== GFD2 – Good for full DBP5 activity protein 2, Saccharomyces cerevisiae ==

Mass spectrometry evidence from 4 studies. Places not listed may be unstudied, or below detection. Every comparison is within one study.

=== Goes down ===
tunicamycin (4 h) vs untreated, in wild-type Saccharomyces cerevisiae cells grown in SCD medium: quantified only in WT untreated (n=4)
tunicamycin (2 h) vs untreated, in wild-type Saccharomyces cerevisiae cells grown in SCD medium: 2.1x (n=4)
rpn4 deletion vs wild type, both untreated, in wild-type Saccharomyces cerevisiae cells grown in SCD medium: 1.7x (n=4)
desiccated and rehydrated soluble fraction vs total lysate, in clarified lysate of Saccharomyces cerevisiae BY4742 cells from log-phase culture: 1.6x (n=3)

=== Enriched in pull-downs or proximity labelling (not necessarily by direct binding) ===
FLAG-tagged Jlp2 pull-down vs HA-tagged Jlp2 control, in anti-FLAG pull-downs from Saccharomyces cerevisiae cells: 13x (n=4)

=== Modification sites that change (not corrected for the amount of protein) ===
S37 phosphorylation (P25370): nitrogen starvation vs exponential growth, wild type, in Saccharomyces cerevisiae wild-type cells grown in synthetic dextrose complete medium: 3.3x lower (n=6)